# Clect27, C-type lectin 27kD, isoform A in Drosophila melanogaster

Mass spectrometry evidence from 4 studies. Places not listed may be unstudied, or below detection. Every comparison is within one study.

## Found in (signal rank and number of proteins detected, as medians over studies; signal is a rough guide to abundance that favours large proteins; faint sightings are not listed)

* trachea; no. 77 of 700 (1 study)
* whole body; no. 790 of 3100 (1 study)
* midgut; no. 1500 of 2400 (1 study)

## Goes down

* salm knockdown vs wild type [indirect flight muscles of adult Drosophila melanogaster]: 2x (n=2)
* +2 h RPF vs 0 h RPF [midguts of w1118 Drosophila melanogaster animals]: 1.5x (n=4)

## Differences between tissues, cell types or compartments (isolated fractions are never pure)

* jump muscle vs flight muscle [Drosophila melanogaster]: 1.6x lower (n=2)